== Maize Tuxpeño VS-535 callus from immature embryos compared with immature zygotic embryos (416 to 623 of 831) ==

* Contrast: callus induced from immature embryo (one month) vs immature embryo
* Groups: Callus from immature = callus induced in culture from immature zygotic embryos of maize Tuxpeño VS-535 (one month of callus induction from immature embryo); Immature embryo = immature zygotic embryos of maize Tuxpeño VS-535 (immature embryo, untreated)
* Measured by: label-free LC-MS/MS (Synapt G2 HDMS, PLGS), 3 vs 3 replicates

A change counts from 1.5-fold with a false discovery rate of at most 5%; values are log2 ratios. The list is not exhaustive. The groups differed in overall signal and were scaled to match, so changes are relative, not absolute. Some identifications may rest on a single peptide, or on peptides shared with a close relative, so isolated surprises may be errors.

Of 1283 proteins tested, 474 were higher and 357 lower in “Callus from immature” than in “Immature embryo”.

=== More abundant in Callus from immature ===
* ZEAMMB73_Zm00001d053765 Vacuolar proton pump3	+1.1, 3/3 agree
* SODA.2 Superoxide dismutase [Mn] 3.3, mitochondrial	+1.1, 3/3 agree
* APX1_0 L-ascorbate peroxidase 1_ cytosolic	+1.1, 3/3 agree
* Zm00014a_021056 PEROXIDASE_4 domain-containing protein	+1.1, 3/3 agree
* APX1_8 L-ascorbate peroxidase 1_ cytosolic	+1.1, 3/3 agree
* APX1_5 L-ascorbate peroxidase 1_ cytosolic	+1.1, 3/3 agree
* GLYI-11_3 Lactoylglutathione lyase	+1.1, 3/3 agree
* SODA.4 Superoxide dismutase [Mn] 3.1, mitochondrial	+1.0, 3/3 agree
* VATA_1 V-type proton ATPase catalytic subunit A	+1.0, 3/3 agree
* LOC103639279 APx1-Cytosolic Ascorbate Peroxidase	+1.0, 3/3 agree
* B6UH55 Vacuolar ATP synthase catalytic subunit A	+1.0, 3/3 agree
* LOC542327 Vacuolar proton pump3	+1.0, 3/3 agree
* VATA_2 V-type proton ATPase catalytic subunit A	+1.0, 3/3 agree
* ZEAMMB73_Zm00001d048358 Aconitate hydratase	+1.0, 3/3 agree
* ZEAMMB73_Zm00001d010672 Metacaspase type II	+1.0, 3/3 agree
* ZEAMMB73_Zm00001d038579 Phosphoglycerate kinase	+1.0, 3/3 agree
* ZEAMMB73_Zm00001d003298 Actin-7	+1.0, 3/3 agree
* APX1_2 L-ascorbate peroxidase 1_ cytosolic	+1.0, 3/3 agree
* ZEAMMB73_Zm00001d030216 Triosephosphate isomerase cytosolic	+1.0, 3/3 agree
* ZEAMMB73_Zm00001d051769 L-ascorbate peroxidase 2 cytosolic	+1.0, 3/3 agree
* ZEAMMB73_Zm00001d039143 Actin-7	+1.0, 3/3 agree
* C0PDB0 Phosphoglycerate kinase	+1.0, 3/3 agree
* ACT2_1 Actin-2	+1.0, 3/3 agree
* ZEAMMB73_Zm00001d013751 UDP-arabinopyranose mutase 3	+1.0, 3/3 agree
* P49087 V-type proton ATPase catalytic subunit A	+1.0, 3/3 agree
* ZEAMMB73_Zm00001d016508 Actin-7	+1.0, 3/3 agree
* B4FG03 Alanine aminotransferase 2 mitochondrial	+1.0, 3/3 agree
* ZEAMMB73_Zm00001d024245 Glyoxylase1	+1.0, 3/3 agree
* ZEAMMB73_Zm00001d005818 Aldehyde dehydrogenase family 7 member B4	+0.9, 2/2 agree
* ACT1 Actin-1	+0.9, 3/3 agree
* LOC100304277 Aconitate hydratase	+0.9, 3/3 agree
* Zm00014a_014851 Putative aconitate hydratase_ cytoplasmic	+0.9, 3/3 agree
* ALA2_2 Alanine aminotransferase 2	+0.9, 3/3 agree
* ZEAMMB73_Zm00001d027558 Aconitate hydratase 1	+0.9, 3/3 agree
* ATPA_1 ATP synthase subunit alpha_ mitochondrial	+0.9, 3/3 agree
* B6TPH0 Lactoylglutathione lyase	+0.9, 3/3 agree
* LOC542115 Lactoylglutathione lyase	+0.9, 3/3 agree
* Zm00014a_013674 Phosphoglycerate kinase	+0.9, 3/3 agree
* B6STH5 Phosphoglycerate kinase	+0.9, 3/3 agree
* ZEAMMB73_Zm00001d016605 Actin-7	+0.9, 3/3 agree
* B6TBZ8 Alanine aminotransferase 2	+0.8, 3/3 agree
* Q9SBJ3 6-phosphogluconate dehydrogenase isoenzyme A	+0.8, 3/3 agree
* alt Alanine aminotransferase	+0.8, 3/3 agree
* LOC100282849 Alanine aminotransferase5	+0.8, 3/3 agree
* ACT7_5 Actin-7	+0.8, 3/3 agree
* ZEAMMB73_Zm00001d019635 Actin-7	+0.8, 3/3 agree
* ZEAMMB73_Zm00001d042453 Aldolase1	+0.8, 3/3 agree
* B4FCE2 Triosephosphate isomerase, chloroplastic	+0.8, 3/3 agree
* ANNAT7 Annexin	+0.8, 3/3 agree
* B6TSQ9 Aspartic proteinase oryzasin-1	+0.8, 3/3 agree
* ZEAMMB73_Zm00001d016118 ATP synthase subunit 1	+0.8, 3/3 agree
* Q08062 Malate dehydrogenase, cytoplasmic	+0.8, 3/3 agree
* MDHC_0 Malate dehydrogenase	+0.8, 3/3 agree
* ZEAMMB73_Zm00001d014030 Malate dehydrogenase	+0.8, 3/3 agree
* LOC542749 Annexin	+0.7, 3/3 agree
* B6T7J7 Serine hydroxymethyltransferase	+0.7, 3/3 agree
* B6UG30 Triosephosphate isomerase	+0.7, 3/3 agree
* Zm00014a_027682 Actin-1	+0.7, 3/3 agree
* ZEAMMB73_Zm00001d034421 Actin-7	+0.7, 3/3 agree
* B6SLL8 Malate dehydrogenase	+0.7, 3/3 agree
* Zm00014a_013980 Malate dehydrogenase	+0.7, 3/3 agree
* B4FBF4 Serine hydroxymethyltransferase	+0.7, 3/3 agree
* Glb1-L Vicilin-like embryo storage protein	+0.7, 3/3 agree
* A0A1X8LR70 Uncharacterized protein	+0.7, 3/3 agree
* C0PC38 Gp_dh_N domain-containing protein	+0.7, 3/3 agree
* A0A1X8LQR9 Uncharacterized protein	+0.7, 3/3 agree
* A0A1X8LQR7 Uncharacterized protein	+0.7, 3/3 agree
* A0A1X8LRQ5 Uncharacterized protein	+0.7, 3/3 agree
* PGKH_1 Phosphoglycerate kinase	+0.7, 3/3 agree
* ZEAMMB73_Zm00001d003801 Vicilin-like seed storage protein	+0.7, 3/3 agree

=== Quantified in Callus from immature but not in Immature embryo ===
* C0P948 VWFA domain-containing protein	3/3 replicates
* ZEAMMB73_Zm00001d021526 Nucleoside diphosphate kinase	3/3 replicates
* ZEAMMB73_Zm00001d023994 Beta-glucosidase_ chloroplastic	3/3 replicates
* PR10.1 Pathogenesis-related protein 10	3/3 replicates
* ZEAMMB73_Zm00001d016708 Beta-fructofuranosidase_ cell wall isozyme	3/3 replicates
* C0P7P3 Phenylalanine ammonia-lyase	3/3 replicates
* P49174 Beta-fructofuranosidase, cell wall isozyme	3/3 replicates
* LOC542215 Glutamine synthetase3 isoform 1	3/3 replicates
* ZEAMMB73_Zm00001d048050 Glutamine synthetase3 isoform 1	3/3 replicates
* INVA Beta-fructofuranosidase_ cell wall isozyme	3/3 replicates
* ZEAMMB73_Zm00001d051804 Glutamine synthetase	3/3 replicates
* ZEAMMB73_Zm00001d043601 Malic enzyme	3/3 replicates
* D0EZN9 Malic enzyme	3/3 replicates
* B8A2V9 Malic enzyme	3/3 replicates
* aos2 Cytochrome P450 CYP74A19	3/3 replicates
* B6SUP5 Cytochrome P450 CYP74A19	3/3 replicates
* B6TDE0 NADP-dependent oxidoreductase P1	3/3 replicates
* CYP74A2_1 Allene oxide synthase 2	3/3 replicates
* DBR_3 2-alkenal reductase (NADP(+)-dependent)	3/3 replicates
* ZEAMMB73_Zm00001d045706 Restorer of fertility2	3/3 replicates
* rf2 T-cytoplasm male sterility restorer factor 2	3/3 replicates
* ALDH2B7 Aldehyde dehydrogenase family 2 member B7_ mitochondrial	3/3 replicates
* rf2a Aldehyde dehydrogenase 2-1	3/3 replicates
* LOC732806 Restorer of fertility2	3/3 replicates
* sll0103_12 Uncharacterized protein sll0103	3/3 replicates
* Zm00014a_008028 Malic enzyme	3/3 replicates
* LOC100283053 1-aminocyclopropane-1-carboxylate oxidase 1	3/3 replicates
* ZEAMMB73_Zm00001d003247 Malate synthase	3/3 replicates
* AFRR_1 Monodehydroascorbate reductase	3/3 replicates
* LIP Malate synthase, glyoxysomal	3/3 replicates
* LOC100501585 Monodehydroascorbate reductase homolog1	3/3 replicates
* LOC100191390 Exoglucanase1	3/3 replicates
* exg1 Exoglucanase	3/3 replicates
* ZEAMMB73_Zm00001d034015 Exoglucanase1	3/3 replicates
* B6TBF3 Glutamine synthetase root isozyme 3	3/3 replicates
* LIP_3 Malate synthase	3/3 replicates
* LOC100276245 Peroxidase	3/3 replicates
* Zm00014a_012527 4-hydroxy-7-methoxy-3-oxo-3,4-dihydro-2H-1,4-benzoxazin-2-yl glucosidebeta-D-glucosidase	3/3 replicates
* USP_2 UDP-sugar pyrophosphorylase	3/3 replicates
* C4P9N1 Nucleoside diphosphate kinase I	3/3 replicates
* ZEAMMB73_Zm00001d014290 Leucine aminopeptidase 2 chloroplastic	3/3 replicates
* GLU2 4-hydroxy-7-methoxy-3-oxo-3,4-dihydro-2H-1,4-benzoxazin-2-yl glucoside beta-D-glucosidase 2, chloroplastic	3/3 replicates
* PHI1 Glucose-6-phosphate isomerase, cytosolic	3/3 replicates
* B4FXR6 Uncharacterized protein	3/3 replicates
* LOC100283846 CBS domain protein	3/3 replicates
* G0YVY6 Beta-D-glucosidase	3/3 replicates
* UXS6_0 UDP-glucuronic acid decarboxylase 6	3/3 replicates
* LOC542734 Glutathione transferase5	3/3 replicates
* Q9ZTL2 Cell wall invertase Incw1	3/3 replicates
* ZEAMMB73_Zm00001d026399 UDP-glucuronic acid decarboxylase 5	3/3 replicates
* LOC100283021 Secretory protein	3/3 replicates
* adh1F Cystathionine beta synthase domain protein1	3/3 replicates
* B6T887 Salt tolerance protein	3/3 replicates
* LEA14-A_1 Late embryogenesis abundant protein Lea14-A	3/3 replicates
* B6STY9 Salt tolerance protein	3/3 replicates
* Zm00014a_036250 Cytosol aminopeptidase domain-containing protein	3/3 replicates
* B7ZY42 hydroperoxide dehydratase	3/3 replicates
* Os02g0794700_1 Leucine aminopeptidase 2_ chloroplastic	3/3 replicates
* LOC103641409 Beta-glucosidase 17	3/3 replicates
* LOC100192501 3-ketoacyl-CoA thiolase 2 peroxisomal	3/3 replicates
* B6TIL6 3-ketoacyl-CoA thiolase 2_ peroxisomal	3/3 replicates
* C0P746 Uncharacterized protein	3/3 replicates
* zlp Zeamatin-like protein	3/3 replicates
* LOC100280981 Pathogenesis-related protein 10	3/3 replicates
* ZEAMMB73_Zm00001d029708 Glutathione S-transferase GST 30	3/3 replicates
* PR1A_0 Pathogenesis-related protein 1A	3/3 replicates
* BETV1L Major pollen allergen Bet v 1-L	3/3 replicates
* B4FK87 Chitin-binding type-1 domain-containing protein	3/3 replicates
* ZEAMMB73_Zm00001d004089 Pathogenesis-related protein 1	3/3 replicates

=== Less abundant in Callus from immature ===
* Q6PLR9 14-3-3-like protein	-1.3, 3/3 agree
* TUBB5 Tubulin beta-5 chain	-1.3, 3/3 agree
* ZEAMMB73_Zm00001d018856 14-3-3-like protein GF14 nu	-1.3, 3/3 agree
* TUBB6_1 Tubulin beta chain	-1.3, 2/2 agree
* B6THN2 RuBisCO large subunit-binding protein subunit beta	-1.3, 3/3 agree
* RUBB_1 RuBisCO large subunit-binding protein subunit beta_ chloroplastic	-1.3, 3/3 agree
* REFA1_6 Elongation factor 1-alpha	-1.3, 3/3 agree
* ZEAMMB73_Zm00001d017434 14-3-3-like protein GF14 nu	-1.3, 3/3 agree
* TUBB1 Tubulin beta-1 chain	-1.3, 3/3 agree
* B6SH83 RuBisCO large subunit-binding protein subunit beta	-1.3, 3/3 agree
* LOC103643291 14-3-3-like protein	-1.2, 3/3 agree
* ZEAMMB73_Zm00001d014673 Eucaryotic initiation factor4	-1.2, 3/3 agree
* C0P778 Tubulin beta chain	-1.2, 3/3 agree
* Zm00014a_001064 14-3-3-like protein GF14-C	-1.2, 3/3 agree
* ZEAMMB73_Zm00001d054089 Putative TCP-1/cpn60 chaperonin family protein isoform 1	-1.2, 3/3 agree
* B4G1F3 Tubulin beta chain	-1.2, 3/3 agree
* C0P597 Tubulin beta chain	-1.2, 3/3 agree
* B6UDN1 Fructose-bisphosphate aldolase	-1.2, 3/3 agree
* ZEAMMB73_Zm00001d052796 14-3-3-like protein A	-1.2, 3/3 agree
* LOC100283215 14-3-3-like protein A	-1.2, 3/3 agree
* ZEAMMB73_Zm00001d012556 Tubulin beta chain	-1.2, 3/3 agree
* C0P6E1 Uncharacterized protein	-1.2, 3/3 agree
* GF14A_0 14-3-3-like protein GF14-A	-1.2, 3/3 agree
* Zm00014a_032358 Eukaryotic initiation factor 4A-3	-1.2, 3/3 agree
* tif-4A3 Translational initiation factor eIF-4A	-1.2, 3/3 agree
* Os02g0146600_0 Eukaryotic initiation factor 4A-3	-1.2, 3/3 agree
* B6TCZ3 Malate dehydrogenase	-1.2, 2/2 agree
* LOC100284697 Eukaryotic initiation factor 4A	-1.1, 3/3 agree
* Q41741 Eukaryotic initiation factor 4A	-1.1, 3/3 agree
* LOC100383576 Tubulin beta chain	-1.1, 3/3 agree
* ZEAMMB73_Zm00001d039042 14-3-3-like protein GF14 nu	-1.1, 3/3 agree
* Ppc1C Phosphoenolpyruvate carboxylase	-1.1, 2/2 agree
* PEPC_1 Phosphoenolpyruvate carboxylase 1	-1.1, 2/2 agree
* B6TPJ8 Fructokinase-2	-1.1, 3/3 agree
* ZEAMMB73_Zm00001d037877 Elongation factor 1-alpha	-1.1, 3/3 agree
* B6TB39 Fructokinase-2	-1.1, 3/3 agree
* BIO2_0 Biotin synthase	-1.1, 3/3 agree
* MED37E_0 Putative mediator of RNA polymerase II transcription subunit 37e	-1.1, 3/3 agree
* TUBB3 Tubulin beta-3 chain	-1.1, 3/3 agree
* B6TB29 Fructokinase-2	-1.1, 3/3 agree
* ZEAMMB73_Zm00001d053453 Phosphoenolpyruvate carboxylase isoform 1	-1.1, 2/2 agree
* LOC100216946 Guanine nucleotide-binding protein beta subunit-like protein	-1.1, 3/3 agree
* PEPC_0 Phosphoenolpyruvate carboxylase 1	-1.1, 2/2 agree
* At3g47520_0 Malate dehydrogenase	-1.1, 2/2 agree
* TUBB7_3 Tubulin beta chain	-1.1, 3/3 agree
* LOC100196928 Heat shock protein 90 kDa	-1.1, 3/3 agree
* HSP82 Heat shock protein 82	-1.1, 3/3 agree
* RACK1A_1 Guanine nucleotide-binding protein subunit beta-like protein A	-1.1, 3/3 agree
* Q5EBY7 Heat shock protein 70	-1.0, 3/3 agree
* TUBB7 Tubulin beta-7 chain	-1.0, 3/3 agree
* GF14C_1 14-3-3-like protein GF14-C	-1.0, 3/3 agree
* ZEAMMB73_Zm00001d015348 Tubulin beta chain	-1.0, 2/2 agree
* C0PA67 Tubulin beta chain	-1.0, 3/3 agree
* B6TP93 Fructokinase-2	-1.0, 3/3 agree
* ZEAMMB73_Zm00001d025617 General regulatory factor2	-1.0, 3/3 agree
* ZEAMMB73_Zm00001d012407 Triose phosphate isomerase5	-1.0, 3/3 agree
* RPL10 Large ribosomal subunit protein uL16	-1.0, 2/2 agree
* MED37E_1 Putative mediator of RNA polymerase II transcription subunit 37e	-1.0, 3/3 agree
* ZEAMMB73_Zm00001d013612 Tubulin beta chain	-1.0, 3/3 agree
* FRK2 Fructokinase-2	-1.0, 3/3 agree
* LOC100382182 Pyrophosphate--fructose 6-phosphate 1-phosphotransferase subunit beta	-1.0, 3/3 agree
* B6U4A3 Heat shock 70 kDa protein	-1.0, 3/3 agree
* HSP7M_3 Heat shock protein_ mitochondrial	-1.0, 3/3 agree
* TUBB4 Tubulin beta-4 chain	-1.0, 3/3 agree
* LOC100279512 General regulatory factor2	-1.0, 3/3 agree
* GRF2 14-3-3-like protein GF14-12	-1.0, 3/3 agree
* LOC100193743 Malate dehydrogenase	-1.0, 2/2 agree
* ZEAMMB73_Zm00001d035037 Fructokinase-2	-1.0, 3/3 agree
* ZEAMMB73_Zm00001d021788 Elongation factor 1-alpha	-1.0, 3/3 agree